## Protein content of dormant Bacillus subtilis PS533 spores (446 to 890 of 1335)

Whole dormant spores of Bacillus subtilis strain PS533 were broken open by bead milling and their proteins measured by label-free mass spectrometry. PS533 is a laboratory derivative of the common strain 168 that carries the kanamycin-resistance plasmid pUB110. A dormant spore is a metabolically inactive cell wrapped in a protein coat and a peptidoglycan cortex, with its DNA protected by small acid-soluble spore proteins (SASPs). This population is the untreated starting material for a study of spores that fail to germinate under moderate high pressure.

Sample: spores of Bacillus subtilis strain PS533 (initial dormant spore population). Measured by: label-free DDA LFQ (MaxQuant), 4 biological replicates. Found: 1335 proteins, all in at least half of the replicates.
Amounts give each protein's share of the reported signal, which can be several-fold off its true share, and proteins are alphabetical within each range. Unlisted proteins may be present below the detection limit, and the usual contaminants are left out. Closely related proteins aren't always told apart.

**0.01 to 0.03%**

| gene | description |
| --- | --- |
| abfA | Intracellular exo-alpha-(1->5)-L-arabinofuranosidase 1 |
| accA | Acetyl-coenzyme A carboxylase carboxyl transferase subunit alpha |
| accD | Acetyl-coenzyme A carboxylase carboxyl transferase subunit beta |
| ald | Alanine dehydrogenase |
| ampS | Aminopeptidase AmpS |
| ansA | L-asparaginase 1 |
| aprE | Subtilisin E |
| aroA | Protein AroA(G) |
| aroC | Chorismate synthase |
| arsC | Arsenate reductase |
| asd | Aspartate-semialdehyde dehydrogenase |
| atpE | ATP synthase subunit c |
| atpG | ATP synthase gamma chain |
| bcsA | Putative chalcone synthase |
| bdhA | (R,R)-butanediol dehydrogenase |
| bdr | Bacilliredoxin reductase Bdr |
| bfmBAA | 2-oxoisovalerate dehydrogenase subunit alpha |
| bfmBAB | 2-oxoisovalerate dehydrogenase subunit beta |
| bfmBB | Lipoamide acyltransferase component of branched-chain alpha-keto acid dehydrogenase complex |
| bfmBC | Dihydrolipoyl dehydrogenase |
| bglA | Aryl-phospho-beta-D-glucosidase BglA |
| bmrU | Putative lipid kinase BmrU |
| brxA | Bacilliredoxin BrxA |
| brxB | Bacilliredoxin BrxB |
| bsaA | Glutathione peroxidase homolog BsaA |
| bshB2 | Probable N-acetyl-alpha-D-glucosaminyl L-malate deacetylase 2 |
| bshC | Putative cysteine ligase BshC |
| bslA | Biofilm-surface layer protein A |
| catE | Catechol-2,3-dioxygenase |
| cdaS | Cyclic di-AMP synthase CdaS |
| cdd | Cytidine deaminase |
| cinA | Putative competence-damage inducible protein |
| citB | Aconitate hydratase A |
| clsB | Minor cardiolipin synthase ClsB |
| cmk | Cytidylate kinase |
| cotP | Spore coat protein P |
| coxA | Sporulation cortex protein CoxA |
| cspB | Cold shock protein CspB |
| cspC | Cold shock protein CspC |
| ctpA | Carboxy-terminal processing protease CtpA |
| cypC | Fatty-acid peroxygenase |
| cysI | Sulfite reductase [NADPH] hemoprotein beta-component |
| dacA | D-alanyl-D-alanine carboxypeptidase DacA |
| dagK | Diacylglycerol kinase |
| dapB | 4-hydroxy-tetrahydrodipicolinate reductase |
| darA | Cyclic di-AMP receptor A |
| dbpA | ATP-dependent RNA helicase DbpA |
| defB | Peptide deformylase 2 |
| dltE | Uncharacterized oxidoreductase DltE |
| dnaA | Chromosomal replication initiator protein DnaA |
| dnaN | Beta sliding clamp |
| dppA | D-aminopeptidase |
| dxs | 1-deoxy-D-xylulose-5-phosphate synthase |
| engB | Probable GTP-binding protein EngB |
| era | GTPase Era |
| fabL | Enoyl-[acyl-carrier-protein] reductase [NADPH] FabL |
| fadB | Probable enoyl-CoA hydratase |
| fer | Ferredoxin |
| ffh | Signal recognition particle protein |
| fhuD | Iron(3+)-hydroxamate-binding protein FhuD |
| fmt | Methionyl-tRNA formyltransferase |
| fruK | 1-phosphofructokinase |
| gabD | Succinate-semialdehyde dehydrogenase [NADP(+)] |
| gatC | Glutamyl-tRNA(Gln) amidotransferase subunit C |
| glmS | Glutamine--fructose-6-phosphate aminotransferase [isomerizing] |
| glnH | ABC transporter glutamine-binding protein GlnH |
| gmk | Guanylate kinase |
| gntZ | 6-phosphogluconate dehydrogenase, NAD(+)-dependent, decarboxylating |
| gpsA | Glycerol-3-phosphate dehydrogenase [NAD(P)+] |
| grpE | Protein GrpE |
| gsaB | Glutamate-1-semialdehyde 2,1-aminomutase 2 |
| hemB | Delta-aminolevulinic acid dehydratase |
| hemD | Uroporphyrinogen-III synthase |
| hemE | Uroporphyrinogen decarboxylase |
| hflX | GTPase HflX |
| hisA | 1-(5-phosphoribosyl)-5-[(5-phosphoribosylamino)methylideneamino] imidazole-4-carboxamide isomerase |
| hmoA | Heme-degrading monooxygenase HmoA |
| hom | Homoserine dehydrogenase |
| iolA | Malonate-semialdehyde dehydrogenase |
| iolH | Protein IolH |
| iolI | Inosose isomerase |
| iscS1 | Putative cysteine desulfurase IscS 1 |
| katA | Vegetative catalase |
| kbl | 8-amino-7-oxononanoate synthase 1 |
| kduI | 4-deoxy-L-threo-5-hexosulose-uronate ketol-isomerase |
| lepA | Elongation factor 4 |
| luxS | S-ribosylhomocysteine lyase |
| malR | Transcriptional regulatory protein MalR |
| mapB | Methionine aminopeptidase 2 |
| mbl | Cell shape-determining protein Mbl |
| mcsA | Protein-arginine kinase activator protein |
| mcsB | Protein-arginine kinase |
| mdxK | Maltose phosphorylase |
| mfd | Transcription-repair-coupling factor |
| mgsA | Methylglyoxal synthase |
| mhqD | Putative hydrolase MhqD |
| minD | Septum site-determining protein MinD |
| mntR | HTH-type transcriptional regulator MntR |
| msrA | Peptide methionine sulfoxide reductase MsrA |
| msrB | Peptide methionine sulfoxide reductase MsrB |
| mtnN | 5'-methylthioadenosine/S-adenosylhomocysteine nucleosidase |
| mtrB | Transcription attenuation protein MtrB |
| murAB | UDP-N-acetylglucosamine 1-carboxyvinyltransferase 2 |
| murB | UDP-N-acetylenolpyruvoylglucosamine reductase |
| murD | UDP-N-acetylmuramoylalanine--D-glutamate ligase |
| murE | UDP-N-acetylmuramoyl-L-alanyl-D-glutamate--2,6-diaminopimelate ligase |
| murF | UDP-N-acetylmuramoyl-tripeptide--D-alanyl-D-alanine ligase |
| murG | UDP-N-acetylglucosamine--N-acetylmuramyl-(pentapeptide) pyrophosphoryl-undecaprenol N-acetylglucosamine transferase |
| mutSB | Putative endonuclease MutS2 |
| nadK2 | NAD kinase 2 |
| ndk | Nucleoside diphosphate kinase |
| nrnA | Bifunctional oligoribonuclease and PAP phosphatase NrnA |
| padC | Phenolic acid decarboxylase PadC |
| panC | Pantothenate synthetase |
| pbpF | Penicillin-binding protein 1F |
| pckA | Phosphoenolpyruvate carboxykinase (ATP) |
| pdaA | Peptidoglycan-N-acetylmuramic acid deacetylase PdaA |
| pdaB | Probable polysaccharide deacetylase PdaB |
| pdxK | Pyridoxine kinase |
| pel | Pectate lyase |
| pfkA | ATP-dependent 6-phosphofructokinase |
| pgcA | Phosphoglucomutase |
| plsX | Phosphate acyltransferase |
| pnbA | Para-nitrobenzyl esterase |
| polX | DNA polymerase/3'-5' exonuclease PolX |
| ponA | Penicillin-binding protein 1A/1B |
| prfA | Peptide chain release factor 1 |
| prmA | Ribosomal protein L11 methyltransferase |
| prpE | Bis(5'-nucleosyl)-tetraphosphatase PrpE [asymmetrical] |
| pth | Peptidyl-tRNA hydrolase |
| purB | Adenylosuccinate lyase |
| pyrR | Bifunctional protein PyrR |
| qcrA | Menaquinol:cytochrome c reductase iron-sulfur subunit |
| qcrB | Menaquinol:cytochrome c reductase cytochrome b subunit |
| qoxB | Quinol oxidase subunit 1 |
| queA | S-adenosylmethionine:tRNA ribosyltransferase-isomerase |
| rbgA | Ribosome biogenesis GTPase A |
| relA | GTP pyrophosphokinase |
| resD | Transcriptional regulatory protein ResD |
| ridA | 2-iminobutanoate/2-iminopropanoate deaminase |
| rlbA | Probable ribosome maturation protein RlbA |
| rlmH | Ribosomal RNA large subunit methyltransferase H |
| rluB | Ribosomal large subunit pseudouridine synthase B |
| rnc | Ribonuclease 3 |
| rplD | Large ribosomal subunit protein uL4 |
| rplN | Large ribosomal subunit protein uL14 |
| rplT | Large ribosomal subunit protein bL20 |
| rpmD | Large ribosomal subunit protein uL30 |
| rpmI | Large ribosomal subunit protein bL35 |
| rpoY | DNA-directed RNA polymerase subunit epsilon |
| rpsL | Small ribosomal subunit protein uS12 |
| rpsO | Small ribosomal subunit protein uS15 |
| rpsT | Small ribosomal subunit protein bS20 |
| rqcP | RQC P-site tRNA stabilizing factor |
| rsfS | Ribosomal silencing factor RsfS |
| rsmA | Ribosomal RNA small subunit methyltransferase A |
| rsmG | Ribosomal RNA small subunit methyltransferase G |
| rsmH | Ribosomal RNA small subunit methyltransferase H |
| sdhA | Succinate dehydrogenase flavoprotein subunit |
| sdpR | Transcriptional repressor SdpR |
| secDF | Protein translocase subunit SecDF |
| sinR | HTH-type transcriptional regulator SinR |
| speA | Arginine decarboxylase |
| speH | S-adenosylmethionine decarboxylase proenzyme |
| splA | Transcriptional regulator SplA |
| spoIIAA | Anti-sigma F factor antagonist |
| spoVAEA | Stage V sporulation protein AE |
| spoVAF | Stage V sporulation protein AF |
| spoVS | Stage V sporulation protein S |
| ssbA | Single-stranded DNA-binding protein A |
| sspC | Small, acid-soluble spore protein C |
| sspG | Small, acid-soluble spore protein G |
| sspK | Small, acid-soluble spore protein K |
| sucC | Succinate--CoA ligase [ADP-forming] subunit beta |
| suhB | Inositol-1-monophosphatase |
| sul | Dihydropteroate synthase |
| tagF | Teichoic acid poly(glycerol phosphate) polymerase |
| tcdA | tRNA threonylcarbamoyladenosine dehydratase |
| thiE | Thiamine-phosphate synthase |
| thiM | Hydroxyethylthiazole kinase |
| topA | DNA topoisomerase 1 |
| topB | DNA topoisomerase 3 |
| trmFO | Methylenetetrahydrofolate--tRNA-(uracil-5-)-methyltransferase TrmFO |
| uvrB | UvrABC system protein B |
| uvsE | UV DNA damage endonuclease |
| walR | Transcriptional regulatory protein WalR |
| xynB | Beta-xylosidase |
| yaaC | Uncharacterized protein YaaC |
| yaaK | Nucleoid-associated protein YaaK |
| yabD | Uncharacterized metal-dependent hydrolase YabD |
| yabR | Uncharacterized protein YabR |
| yacO | Putative TrmH family tRNA/rRNA methyltransferase YacO |
| ybeY | Endoribonuclease YbeY |
| ycgI | Uncharacterized protein YcgI |
| yciC | Zinc chaperone YciC |
| yclQ | Petrobactin-binding protein YclQ |
| ydaB | Putative acyl--CoA ligase YdaB |
| ydgI | Putative NAD(P)H nitroreductase YdgI |
| yerA | Putative adenine deaminase YerA |
| yetF | UPF0702 transmembrane protein YetF |
| yfhC | Putative NAD(P)H nitroreductase YfhC |
| yfhD | Uncharacterized protein YfhD |
| yfhE | Uncharacterized protein YfhE |
| yfmL | Probable ATP-dependent RNA helicase YfmL |
| yhaH | Uncharacterized membrane protein YhaH |
| yhcC | Uncharacterized protein YhcC |
| yhcX | Probable hydrolase YhcX |
| yheC | Endospore coat-associated protein YheC |
| yhfE | Putative aminopeptidase YhfE |
| yhfN | Uncharacterized metalloprotease YhfN |
| yhfP | Putative quinone oxidoreductase YhfP |
| yhfQ | Putative ABC transporter substrate-binding lipoprotein YhfQ |
| yisT | Uncharacterized protein YisT |
| yitL | Uncharacterized protein YitL |
| yitS | DegV domain-containing protein YitS |
| yitW | Fe-S protein maturation auxiliary factor YitW |
| yjbA | UPF0736 protein YjbA |
| ykfB | L-Ala-D/L-Glu epimerase |
| ykrA | Putative phosphatase YkrA |
| ykuD | Putative L,D-transpeptidase YkuD |
| ykvP | Spore protein YkvP |
| ykvY | Putative dipeptidase YkvY |
| ykzD | Uncharacterized protein YkzD |
| ykzE | Uncharacterized protein YkzE |
| ykzP | Uncharacterized protein YkzP |
| ylbL | Uncharacterized protein YlbL |
| ylbN | Uncharacterized protein YlbN |
| yloV | Protein YloV |
| ylyB | Uncharacterized RNA pseudouridine synthase YlyB |
| yncF | Deoxyuridine 5'-triphosphate nucleotidohydrolase YncF |
| yneT | Uncharacterized protein YneT |
| yomI | SPbeta prophage-derived uncharacterized transglycosylase YomI |
| yopQ | SPbeta prophage-derived uncharacterized protein YopQ |
| yoyE | Uncharacterized protein YoyE |
| yozP | Uncharacterized protein YozP |
| ypeP | Uncharacterized protein YpeP |
| ypgR | Uncharacterized protein YpgR |
| ypmA | Uncharacterized protein YpmA |
| ypsC | Putative RNA methyltransferase YpsC |
| yqeC | Putative 6-phosphogluconate dehydrogenase YqeC |
| yqeY | Uncharacterized protein YqeY |
| yqfO | GTP cyclohydrolase 1 type 2 homolog |
| yqfQ | Uncharacterized protein YqfQ |
| yqfT | Uncharacterized protein YqfT |
| yqgE | Uncharacterized protein YqgE |
| yqgX | Probable metallo-hydrolase YqgX |
| yqhY | Uncharacterized protein YqhY |
| yraD | Spore coat protein F-like protein YraD |
| yraE | Uncharacterized protein YraE |
| yrbG | UPF0702 transmembrane protein YrbG |
| yrrK | Putative pre-16S rRNA nuclease |
| ysnA | dITP/XTP pyrophosphatase |
| ysoA | TPR repeat-containing protein YsoA |
| ytcJ | Putative amidohydrolase YtcJ |
| ythA | Putative cytochrome bd menaquinol oxidase subunit I |
| ytiB | Putative carbonic anhydrase YtiB |
| ytjP | Putative dipeptidase YtjP |
| ytoP | Putative aminopeptidase YtoP |
| ytoQ | Uncharacterized protein YtoQ |
| ytpA | Phospholipase YtpA |
| ytpQ | UPF0354 protein YtpQ |
| ytpR | Putative tRNA-binding protein YtpR |
| ytsP | Protein YtsP |
| ytwF | Putative sulfurtransferase YtwF |
| ytxG | UPF0478 protein YtxG |
| ytxK | Uncharacterized protein YtxK |
| yuaE | Uncharacterized protein YuaE |
| yugI | General stress protein 13 |
| yugK | Probable NADH-dependent butanol dehydrogenase 2 |
| yugP | Putative membrane protease YugP |
| yugS | UPF0053 protein YugS |
| yukB | ESX secretion system protein YukB |
| yukC | ESX secretion system protein YukC |
| yukJ | Uncharacterized protein YukJ |
| yunD | Uncharacterized metallophosphoesterase YunD |
| yurQ | Uncharacterized protein YurQ |
| yurS | Uncharacterized protein YurS |
| yurT | Uncharacterized protein YurT |
| yusI | Uncharacterized protein YusI |
| yutF | 5'-nucleotidase YutF |
| yuxL | Uncharacterized peptidase YuxL |
| yuzA | Uncharacterized membrane protein YuzA |
| yvaG | Uncharacterized oxidoreductase YvaG |
| yvbK | Uncharacterized N-acetyltransferase YvbK |
| yvbT | Uncharacterized protein YvbT |
| yvcT | Probable 2-ketogluconate reductase |
| yvdD | LOG family protein YvdD |
| yvdT | Uncharacterized HTH-type transcriptional regulator YvdT |
| yvlB | Uncharacterized protein YvlB |
| yvrD | Uncharacterized oxidoreductase YvrD |
| yvrE | Putative sugar lactone lactonase YvrE |
| ywlE | Protein-arginine-phosphatase |
| ywlF | Putative sugar phosphate isomerase YwlF |
| ywtE | 5-amino-6-(5-phospho-D-ribitylamino)uracil phosphatase YwtE |
| yxeH | Putative phosphatase YxeH |
| yycR | Glutathione-independent formaldehyde dehydrogenase |
| yydI | Probable peptide export ATP-binding protein YydI |

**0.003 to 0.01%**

| gene | protein |
| --- | --- |
| aroB | 3-dehydroquinate synthase |
| asnO | Asparagine synthetase [glutamine-hydrolyzing] 3 |
| bioK | L-Lysine--8-amino-7-oxononanoate transaminase |
| BSU_18596 | Biofilm-forming protein |
| cdaR | CdaA regulatory protein CdaR |
| cgeE | Uncharacterized N-acetyltransferase CgeE |
| cgoX | Coproporphyrinogen III oxidase |
| citZ | Citrate synthase 2 |
| clpE | ATP-dependent Clp protease ATP-binding subunit ClpE |
| clpQ | ATP-dependent protease subunit ClpQ |
| coaBC | Coenzyme A biosynthesis bifunctional protein CoaBC |
| coaE | Dephospho-CoA kinase |
| cotW | Spore coat protein W |
| ctsR | Transcriptional regulator CtsR |
| divIVA | Septum site-determining protein DivIVA |
| dnaJ | Chaperone protein DnaJ |
| dpaB | Dipicolinate synthase subunit B |
| ecsA | ABC-type transporter ATP-binding protein EcsA |
| fabZ | 3-hydroxyacyl-[acyl-carrier-protein] dehydratase FabZ |
| fin | Anti-sigma-F factor Fin |
| folB | Dihydroneopterin aldolase |
| fur | Ferric uptake regulation protein |
| gbsB | Choline dehydrogenase |
| gerKC | Spore germination protein KC |
| glcK | Glucokinase |
| glmU | Bifunctional protein GlmU |
| gntK | Gluconokinase |
| htpG | Chaperone protein HtpG |
| htpX | Protease HtpX homolog |
| hutG | Formimidoylglutamase |
| ilvD | Dihydroxy-acid dehydratase |
| iolB | 5-deoxy-glucuronate isomerase |
| iolC | 5-dehydro-2-deoxygluconokinase |
| iolD | 3D-(3,5/4)-trihydroxycyclohexane-1,2-dione hydrolase |
| iolR | HTH-type transcriptional regulator IolR |
| iolU | scyllo-inositol 2-dehydrogenase (NADP(+)) IolU |
| ipi | Intracellular proteinase inhibitor |
| ispG | 4-hydroxy-3-methylbut-2-en-1-yl diphosphate synthase (flavodoxin) |
| khpB | RNA-binding protein KhpB |
| ktrC | Ktr system potassium uptake protein C |
| licB | Lichenan-specific phosphotransferase enzyme IIB component |
| lipM | Octanoyltransferase LipM |
| mdxE | Maltodextrin-binding protein MdxE |
| mhqE | Putative ring-cleaving dioxygenase MhqE |
| mnaA | UDP-N-acetylglucosamine 2-epimerase |
| nagA | N-acetylglucosamine-6-phosphate deacetylase |
| nasB | Assimilatory nitrate reductase electron transfer subunit |
| ndoA | Endoribonuclease EndoA |
| nudF | ADP-ribose pyrophosphatase |
| odhB | Dihydrolipoyllysine-residue succinyltransferase component of 2-oxoglutarate dehydrogenase complex |
| oppB | Oligopeptide transport system permease protein OppB |
| oppC | Oligopeptide transport system permease protein OppC |
| panB | 3-methyl-2-oxobutanoate hydroxymethyltransferase |
| parC | DNA topoisomerase 4 subunit A |
| parE | DNA topoisomerase 4 subunit B |
| patB | Cystathionine beta-lyase PatB |
| pbpC | Penicillin-binding protein 3 |
| pcrA | ATP-dependent DNA helicase PcrA |
| pgpH | Cyclic-di-AMP phosphodiesterase PgpH |
| phoE | Uncharacterized phosphatase PhoE |
| phoP | Alkaline phosphatase synthesis transcriptional regulatory protein PhoP |
| plsC | 1-acyl-sn-glycerol-3-phosphate acyltransferase |
| pncA | Uncharacterized isochorismatase family protein PncA |
| pncB | Nicotinate phosphoribosyltransferase |
| ppaX | Pyrophosphatase PpaX |
| prpC | Protein phosphatase PrpC |
| purR | Purine biosynthesis transcriptional repressor PurR |
| pxpA | 5-oxoprolinase subunit A |
| qcrC | Menaquinol:cytochrome c reductase cytochrome c subunit |
| rasP | Regulator of sigma-W protease RasP |
| rbsB | Ribose import binding protein RbsB |
| rex | Redox-sensing transcriptional repressor Rex |
| rlmCD | 23S rRNA (uracil-C(5))-methyltransferase RlmCD |
| rpsQ | Small ribosomal subunit protein uS17 |
| rqcH | Rqc2 homolog RqcH |
| rsgA | Small ribosomal subunit biogenesis GTPase RsgA |
| rsmB | Probable ribosomal RNA small subunit methyltransferase B |
| sdhB | Succinate dehydrogenase iron-sulfur subunit |
| sipS | Signal peptidase I S |
| spoVD | Stage V sporulation protein D |
| sppA | Putative signal peptide peptidase SppA |
| sspL | Small, acid-soluble spore protein L |
| sufA | Uncharacterized protein SufA |
| sufU | Zinc-dependent sulfurtransferase SufU |
| swrC | Swarming motility protein SwrC |
| tagE | Poly(glycerol-phosphate) alpha-glucosyltransferase |
| trpS | Tryptophan--tRNA ligase |
| tsaE | tRNA threonylcarbamoyladenosine biosynthesis protein TsaE |
| tuaF | Teichuronic acid biosynthesis protein TuaF |
| yabN | Uncharacterized protein YabN |
| ycbJ | Uncharacterized protein YcbJ |
| ydbJ | Uncharacterized ABC transporter ATP-binding protein YdbJ |
| ydeI | Uncharacterized protein YdeI |
| ydhE | Uncharacterized UDP-glucosyltransferase YdhE |
| ydiF | Putative ATP-binding protein YdiF |
| yerB | Putative lipoprotein YerB |
| yezG | Immunity protein YezG |
| yfhB | Uncharacterized isomerase YfhB |
| yfhM | AB hydrolase superfamily protein YfhM |
| yfiY | Probable siderophore-binding lipoprotein YfiY |
| yfjO | Uncharacterized RNA methyltransferase YfjO |
| yfjR | Uncharacterized oxidoreductase YfjR |
| yhaR | Putative enoyl-CoA hydratase/isomerase YhaR |
| yhcT | Uncharacterized RNA pseudouridine synthase YhcT |
| yhdB | Uncharacterized protein YhdB |
| yhdL | Probable anti-sigma-M factor YhdL |
| yhdN | Aldo-keto reductase YhdN |
| yhdR | Putative aspartate aminotransferase YhdR |
| yitF | Putative isomerase YitF |
| yizC | Uncharacterized protein YizC |
| yjbK | Putative triphosphatase YjbK |
| yjcH | Uncharacterized protein YjcH |
| yjzB | Uncharacterized protein YjzB |
| yktA | UPF0223 protein YktA |
| ykuV | Thiol-disulfide oxidoreductase YkuV |
| ylbC | Uncharacterized membrane protein YlbC |
| ylxY | Uncharacterized protein YlxY |
| ynfE | Uncharacterized protein YnfE |
| yodB | HTH-type transcriptional regulator YodB |
| yoqW | Abasic site processing protein YoqW |
| ypmQ | SCO1 protein homolog |
| ypqA | Uncharacterized protein YpqA |
| ypzJ | Uncharacterized protein YpzJ |
| yqeG | Probable phosphatase YqeG |
| yqeK | Bis(5'-nucleosyl)-tetraphosphatase, symmetrical |
| yqfD | Uncharacterized protein YqfD |
| yqfX | Uncharacterized protein YqfX |
| yqhL | Uncharacterized protein YqhL |
| yqkF | Uncharacterized oxidoreductase YqkF |
| yqxJ | Uncharacterized protein YqxJ |
| yraA | Putative cysteine protease YraA |
| yrzL | UPF0297 protein YrzL |
| ysnB | Probable metallophosphoesterase YsnB |
| ytlP | RNA 2',3'-cyclic phosphodiesterase |
| ytzD | Uncharacterized protein YtzD |
| yueD | Benzil reductase ((S)-benzoin forming) |
| yukE | Protein YukE |
| yusU | Uncharacterized protein YusU |
| yutD | Putative antitoxin YutD |
| yutG | Uncharacterized protein YutG |
| yveA | Aspartate-proton symporter |
| yvfG | Uncharacterized protein YvfG |
| yvnB | Uncharacterized protein YvnB |
| yvrC | Uncharacterized ABC transporter substrate-binding lipoprotein YvrC |
| ywlC | Threonylcarbamoyl-AMP synthase |
| ywrF | Uncharacterized protein YwrF |
| yxbD | Uncharacterized protein YxbD |
| yxeB | Iron(3+)-hydroxamate-binding protein YxeB |